## rps4 Small ribosomal subunit protein eS4, Xenopus laevis

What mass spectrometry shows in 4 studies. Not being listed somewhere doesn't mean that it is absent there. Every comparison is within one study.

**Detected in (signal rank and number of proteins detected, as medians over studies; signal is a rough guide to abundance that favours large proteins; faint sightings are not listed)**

• oocytes; rank 59 of 5100 (1 study)
• animal cap blastomeres; rank 57 of 740 (1 study)

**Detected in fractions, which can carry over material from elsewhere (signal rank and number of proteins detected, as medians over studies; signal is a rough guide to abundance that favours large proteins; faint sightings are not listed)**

• egg extract, sucrose gradient fraction; rank 130 of 2000 (1 study)
• egg extract, chromatin; rank 81 of 500 (1 study)